# Proteins in laser-microdissected ducts, precursor lesions and tumor from pancreata of people with pancreatic ductal adenocarcinoma [1-265 of 6366]

Regions of about a hundred cells were laser-microdissected from formalin-fixed, paraffin-embedded pancreas of patients with pancreatic ductal adenocarcinoma (PDAC), obtained at rapid autopsy or surgical resection. The pooled material spans ducts, precursor lesions such as PanIN and acinar-to-ductal metaplasia, and invasive carcinoma. PDAC is marked by a dense fibrotic stroma around the tumor cells. Proteins were quantified by label-free data-independent acquisition mass spectrometry.

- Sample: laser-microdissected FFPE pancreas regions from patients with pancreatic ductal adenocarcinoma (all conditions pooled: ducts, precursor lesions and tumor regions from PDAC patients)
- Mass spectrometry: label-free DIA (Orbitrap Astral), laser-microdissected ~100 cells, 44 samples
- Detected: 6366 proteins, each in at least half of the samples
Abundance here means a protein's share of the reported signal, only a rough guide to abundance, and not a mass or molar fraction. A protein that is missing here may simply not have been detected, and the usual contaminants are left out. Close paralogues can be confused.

rank	gene	protein_name	abundance (%)
1	H2BC5	Histone H2B type 1-D	4.6
2	KRT19	Keratin, type I cytoskeletal 19	3.2
3	H4C1	Histone H4	2.9
4	H2AC21	Histone H2A type 2-B	2.9
5	ACTB/ACTG1	Actin, cytoplasmic 1	2.3
6	KRT8	Keratin, type II cytoskeletal 8	2
7	H3-7	Histone H3-7	1.1
8	VIM	Vimentin	1.1
9	EEF1A1/EEF1A1P5	Elongation factor 1-alpha 1	1
10	COL1A1	Collagen alpha-1(I) chain	0.97
11	S100A6	Protein S100-A6	0.89
12	H2AC20/H2AC18	Histone H2A type 2-C	0.87
13	KRT18	Keratin, type I cytoskeletal 18	0.74
14	TUBB	Tubulin beta chain	0.69
15	H3-3A	Histone H3.3	0.62
16	UBB/UBC/RPS27A/…	Polyubiquitin-B	0.6
17	HSPB1	Heat shock protein beta-1	0.59
18	TPM4	Tropomyosin alpha-4 chain	0.59
19	TUBA1A	Tubulin alpha-1A chain	0.57
20	H1-4	Histone H1.4	0.51
21	ANXA2	Annexin A2	0.51
22	KRT7	Keratin, type II cytoskeletal 7	0.5
23	ENO1	Alpha-enolase	0.48
24	COL1A2	Collagen alpha-2(I) chain	0.47
25	LMNA	Prelamin-A/C	0.44
26	PPIA	Peptidyl-prolyl cis-trans isomerase A	0.43
27	AGR2	Anterior gradient protein 2 homolog	0.42
28	TUBA4A	Tubulin alpha-4A chain	0.41
29	HNRNPA2B1	Heterogeneous nuclear ribonucleoproteins A2/B1	0.4
30	PKM	Pyruvate kinase PKM	0.39
31	COL3A1	Collagen alpha-1(III) chain	0.35
32	HSP90AA1	Heat shock protein HSP 90-alpha	0.35
33	ANXA5	Annexin A5	0.33
34	YWHAZ	14-3-3 protein zeta/delta	0.29
35	HNRNPC	Heterogeneous nuclear ribonucleoproteins C1/C2	0.29
36	LDHA	L-lactate dehydrogenase A chain	0.29
37	ACTN4	Alpha-actinin-4	0.27
38	HSPA1A/HSPA1B	Heat shock 70 kDa protein 1A	0.27
39	HSPA5	Endoplasmic reticulum chaperone BiP	0.26
40	LGALS3	Galectin-3	0.23
41	H1-5	Histone H1.5	0.23
42	LGALS1	Galectin-1	0.23
43	SRSF3	Serine/arginine-rich splicing factor 3	0.23
44	ATP5F1A	ATP synthase F(1) complex subunit alpha, mitochondrial	0.23
45	ANXA4	Annexin A4	0.23
46	HSP90AB1	Heat shock protein HSP 90-beta	0.22
47	PGK1	Phosphoglycerate kinase 1	0.21
48	PRDX1	Peroxiredoxin-1	0.21
49	ALDOA	Fructose-bisphosphate aldolase A	0.21
50	CALM1/CALM2/CALM3	Calmodulin-1	0.2
51	PRSS1	Serine protease 1	0.2
52	HSPA8	Heat shock cognate 71 kDa protein	0.2
53	CTSD	Cathepsin D	0.2
54	IGHG1	Immunoglobulin heavy constant gamma 1	0.2
55	GAPDH	Glyceraldehyde-3-phosphate dehydrogenase	0.2
56	S100A11	Protein S100-A11	0.19
57	HBA1	Hemoglobin subunit alpha	0.19
58	H1-0	Histone H1.0	0.19
59	S100A10	Protein S100-A10	0.19
60	PFN1	Profilin-1	0.19
61	PRDX2	Peroxiredoxin-2	0.19
62	HSPA6	Heat shock 70 kDa protein 6	0.18
63	MYL6	Myosin light polypeptide 6	0.18
64	TAGLN2	Transgelin-2	0.18
65	MYH9	Myosin-9	0.18
66	LGALS4	Galectin-4	0.18
67	PDIA3	Protein disulfide-isomerase A3	0.17
68	P4HB	Protein disulfide-isomerase	0.17
69	PRDX5	Peroxiredoxin-5, mitochondrial	0.16
70	ATP5F1B	ATP synthase F(1) complex subunit beta, mitochondrial	0.16
71	HNRNPU	Heterogeneous nuclear ribonucleoprotein U	0.16
72	HSPE1	10 kDa heat shock protein, mitochondrial	0.16
73	LUM	Lumican	0.16
74	HNRNPK	Heterogeneous nuclear ribonucleoprotein K	0.15
75	FN1	Fibronectin	0.15
76	IGHA1	Immunoglobulin heavy constant alpha 1	0.15
77	H2BC26	Histone H2B type 3-B	0.15
78	LYZ	Lysozyme C	0.15
79	CPB1	Carboxypeptidase B	0.15
80	NME2	Nucleoside diphosphate kinase B	0.14
81	ACTA1	Actin, alpha skeletal muscle	0.14
82	GANAB	Neutral alpha-glucosidase AB	0.14
83	LUZP1	Leucine zipper protein 1	0.14
84	EZR	Ezrin	0.14
85	CLIC1	Chloride intracellular channel protein 1	0.13
86	TUBB4B	Tubulin beta-4B chain	0.13
87	HSP90B1	Endoplasmin	0.13
88	FLNA	Filamin-A	0.13
89	CPA1	Carboxypeptidase A1	0.13
90	COL6A3	Collagen alpha-3(VI) chain	0.13
91	SRSF7	Serine/arginine-rich splicing factor 7	0.13
92	TXN	Thioredoxin	0.13
93	CFL1	Cofilin-1	0.13
94	GSN	Gelsolin	0.12
95	YWHAB	14-3-3 protein beta/alpha	0.12
96	NES	Nestin	0.12
97	TPI1	Triosephosphate isomerase	0.12
98	YWHAE	14-3-3 protein epsilon	0.12
99	FBN1	Fibrillin-1	0.12
100	RPSA	Small ribosomal subunit protein uS2	0.12
101	COL6A1	Collagen alpha-1(VI) chain	0.12
102	PDIA6	Protein disulfide-isomerase A6	0.11
103	TKT	Transketolase	0.11
104	BAZ1A	Bromodomain adjacent to zinc finger domain protein 1A	0.11
105	EIF4A2	Eukaryotic initiation factor 4A-II	0.11
106	BRD10	Uncharacterized bromodomain-containing protein 10	0.11
107	PLEC	Plectin	0.11
108	MVP	Major vault protein	0.11
109	TGFBI	Transforming growth factor-beta-induced protein ig-h3	0.11
110	HNRNPA1	Heterogeneous nuclear ribonucleoprotein A1	0.11
111	PRDX3	Thioredoxin-dependent peroxide reductase, mitochondrial	0.11
112	PPIB	Peptidyl-prolyl cis-trans isomerase B	0.11
113	NCL	Nucleolin	0.11
114	HNRNPD	Heterogeneous nuclear ribonucleoprotein D0	0.1
115	NPM1	Nucleophosmin	0.1
116	MDH2	Malate dehydrogenase, mitochondrial	0.1
117	PHB2	Prohibitin-2	0.1
118	SLC25A3	Solute carrier family 25 member 3	0.1
119	MUC5B	Mucin-5B	0.1
120	CLTC	Clathrin heavy chain 1	0.1
121	RPS3	Small ribosomal subunit protein uS3	0.099
122	ANXA1	Annexin A1	0.098
123	EEF1G	Elongation factor 1-gamma	0.098
124	TGM2	Protein-glutamine gamma-glutamyltransferase 2	0.097
125	EFTUD2	116 kDa U5 small nuclear ribonucleoprotein component	0.097
126	RPS6	Small ribosomal subunit protein eS6	0.097
127	RPS9	Small ribosomal subunit protein uS4	0.097
128	PPA1	Inorganic pyrophosphatase	0.096
129	SFPQ	Splicing factor, proline- and glutamine-rich	0.095
130	IDH1	Isocitrate dehydrogenase [NADP] cytoplasmic	0.095
131	CALR	Calreticulin	0.094
132	RPL13	Large ribosomal subunit protein eL13	0.094
133	SERPINA1	Alpha-1-antitrypsin	0.094
134	PHB1	Prohibitin 1	0.092
135	TRAP1	Heat shock protein 75 kDa, mitochondrial	0.091
136	ALDH1A1	Aldehyde dehydrogenase 1A1	0.091
137	PSMA1	Proteasome subunit alpha type-1	0.089
138	HMGB1	High mobility group protein B1	0.089
139	COL6A2	Collagen alpha-2(VI) chain	0.088
140	EEF2	Elongation factor 2	0.088
141	GSTP1	Glutathione S-transferase P	0.088
142	LMNB2	Lamin-B2	0.088
143	RPS26	Small ribosomal subunit protein eS26	0.088
144	ATP1A1	Sodium/potassium-transporting ATPase subunit alpha-1	0.087
145	RAB1A	Ras-related protein Rab-1A	0.087
146	AHNAK	Neuroblast differentiation-associated protein AHNAK	0.087
147	ARPC4	Actin-related protein 2/3 complex subunit 4	0.087
148	CANX	Calnexin	0.086
149	RPL27A	Large ribosomal subunit protein uL15	0.086
150	PRSS2	Trypsin-2	0.085
151	PRDX6	Peroxiredoxin-6	0.085
152	DDX39B	Spliceosome RNA helicase DDX39B	0.085
153	XRCC5	X-ray repair cross-complementing protein 5	0.084
154	RPL12	Large ribosomal subunit protein uL11	0.084
155	SRSF6	Serine/arginine-rich splicing factor 6	0.083
156	TPM3	Tropomyosin alpha-3 chain	0.083
157	RACK1	Small ribosomal subunit protein RACK1	0.083
158	MACROH2A1	Core histone macro-H2A.1	0.082
159	LAMP1	Lysosome-associated membrane glycoprotein 1	0.082
160	LDHB	L-lactate dehydrogenase B chain	0.081
161	HNRNPH1	Heterogeneous nuclear ribonucleoprotein H	0.081
162	RPLP2	Large ribosomal subunit protein P2	0.08
163	LASP1	LIM and SH3 domain protein 1	0.08
164	HMGA1	High mobility group protein HMG-I/HMG-Y	0.08
165	PTBP1	Polypyrimidine tract-binding protein 1	0.08
166	ORM1	Alpha-1-acid glycoprotein 1	0.079
167	DDOST	Dolichyl-diphosphooligosaccharide--protein glycosyltransferase 48 kDa subunit	0.079
168	RPS13	Small ribosomal subunit protein uS15	0.078
169	RPS16	Small ribosomal subunit protein uS9	0.078
170	ALDH2	Aldehyde dehydrogenase, mitochondrial	0.078
171	RPS25	Small ribosomal subunit protein eS25	0.078
172	VCL	Vinculin	0.078
173	SET	Protein SET	0.077
174	SRSF2	Serine/arginine-rich splicing factor 2	0.076
175	ATP1B1	Sodium/potassium-transporting ATPase subunit beta-1	0.076
176	PARK7	Parkinson disease protein 7	0.076
177	RPL22	Large ribosomal subunit protein eL22	0.076
178	ARF4	ADP-ribosylation factor 4	0.075
179	MSN	Moesin	0.074
180	XRCC6	X-ray repair cross-complementing protein 6	0.074
181	HNRNPM	Heterogeneous nuclear ribonucleoprotein M	0.073
182	SLC25A5	ADP/ATP translocase 2	0.072
183	RPL15	Large ribosomal subunit protein eL15	0.072
184	COPA	Coatomer subunit alpha	0.072
185	RPS18	Small ribosomal subunit protein uS13	0.072
186	GDI2	Rab GDP dissociation inhibitor beta	0.071
187	IGKV3-15	Immunoglobulin kappa variable 3-15	0.071
188	PCBP1	Poly(rC)-binding protein 1	0.071
189	EEF1D	Elongation factor 1-delta	0.071
190	RPS10	Small ribosomal subunit protein eS10	0.071
191	TUBB3	Tubulin beta-3 chain	0.07
192	PDLIM1	PDZ and LIM domain protein 1	0.07
193	RPL14	Large ribosomal subunit protein eL14	0.07
194	RPL8	Large ribosomal subunit protein uL2	0.07
195	YWHAG	14-3-3 protein gamma	0.07
196	RBMX	RNA-binding motif protein, X chromosome	0.069
197	PEBP1	Phosphatidylethanolamine-binding protein 1	0.069
198	SERPINA3	Alpha-1-antichymotrypsin	0.069
199	HP1BP3	Heterochromatin protein 1-binding protein 3	0.069
200	HSPA9	Stress-70 protein, mitochondrial	0.069
201	CAPNS1	Calpain small subunit 1	0.068
202	S100A4	Protein S100-A4	0.068
203	POSTN	Periostin	0.067
204	HINT1	Adenosine 5'-monophosphoramidase HINT1	0.067
205	SNRPD3	Small nuclear ribonucleoprotein Sm D3	0.067
206	RRBP1	Ribosome-binding protein 1	0.067
207	CAP1	Adenylyl cyclase-associated protein 1	0.067
208	AHCY	Adenosylhomocysteinase	0.067
209	RPS7	Small ribosomal subunit protein eS7	0.066
210	RPL29	Large ribosomal subunit protein eL29	0.066
211	CALD1	Caldesmon	0.066
212	RAN	GTP-binding nuclear protein Ran	0.066
213	GSTA2	Glutathione S-transferase A2	0.065
214	RPLP1	Large ribosomal subunit protein P1	0.065
215	CRYZ	Quinone oxidoreductase	0.065
216	MYL12B/MYL12A	Myosin regulatory light chain 12B	0.065
217	CRIP1	Cysteine-rich protein 1	0.065
218	TXNDC5	Thioredoxin domain-containing protein 5	0.064
219	RPS4X	Small ribosomal subunit protein eS4, X isoform	0.064
220	IQGAP1	Ras GTPase-activating-like protein IQGAP1	0.064
221	PYGB	Glycogen phosphorylase, brain form	0.064
222	HDGF	Hepatoma-derived growth factor	0.064
223	RPL18	Large ribosomal subunit protein eL18	0.064
224	CYB5R3	NADH-cytochrome b5 reductase 3	0.064
225	RPLP0	Large ribosomal subunit protein uL10	0.063
226	RPL4	Large ribosomal subunit protein uL4	0.063
227	HSPD1	60 kDa heat shock protein, mitochondrial	0.063
228	RAC2	Ras-related C3 botulinum toxin substrate 2	0.062
229	RPS20	Small ribosomal subunit protein uS10	0.062
230	CAPZA1	F-actin-capping protein subunit alpha-1	0.062
231	CAPG	Macrophage-capping protein	0.062
232	AKR1C3	Aldo-keto reductase family 1 member C3	0.062
233	TRA2B	Transformer-2 protein homolog beta	0.061
234	DDX17	Probable ATP-dependent RNA helicase DDX17	0.061
235	CCT8	T-complex protein 1 subunit theta	0.06
236	SUB1	Activated RNA polymerase II transcriptional coactivator p15	0.06
237	RPL31	Large ribosomal subunit protein eL31	0.06
238	HNRNPA3	Heterogeneous nuclear ribonucleoprotein A3	0.059
239	VDAC1	Non-selective voltage-gated ion channel VDAC1	0.059
240	PLS1	Plastin-1	0.059
241	LMNB1	Lamin-B1	0.059
242	WDR1	WD repeat-containing protein 1	0.059
243	DSTN	Destrin	0.058
244	HSPG2	Basement membrane-specific heparan sulfate proteoglycan core protein	0.058
245	SSR4	Translocon-associated protein subunit delta	0.058
246	GSTO1	Glutathione S-transferase omega-1	0.058
247	SRI	Sorcin	0.057
248	RPS15A	Small ribosomal subunit protein uS8	0.057
249	ARF3/ARF1	ADP-ribosylation factor 3	0.057
250	DHX9	ATP-dependent RNA helicase A	0.057
251	RPL35	Large ribosomal subunit protein uL29	0.057
252	RPL10A	Large ribosomal subunit protein uL1	0.057
253	C3	Complement C3	0.056
254	TAF15	TATA-binding protein-associated factor 2N	0.056
255	CS	Citrate synthase, mitochondrial	0.056
256	FSCN1	Fascin	0.056
257	DLST	Dihydrolipoyllysine-residue succinyltransferase component of 2-oxoglutarate dehydrogenase complex, mitochondrial	0.056
258	SERPINH1	Serpin H1	0.056
259	SPTA1	Spectrin alpha chain, erythrocytic 1	0.056
260	CMPK1	UMP-CMP kinase	0.056
261	RPL6	Large ribosomal subunit protein eL6	0.055
262	CTNND1	Catenin delta-1	0.055
263	GPI	Glucose-6-phosphate isomerase	0.055
264	EEF1B2	Elongation factor 1-beta	0.055
265	RPS2	Small ribosomal subunit protein uS5	0.055

Histones and the ductal keratins KRT19 and KRT8 dominate, with vimentin, KRT18, KRT7 and type I and III collagens close behind, reflecting the desmoplastic stroma that surrounds tumor and precursor epithelium. Galectins 1 and 3 and the glycolytic enzymes LDHA, PGK1 and ENO1 also rank high.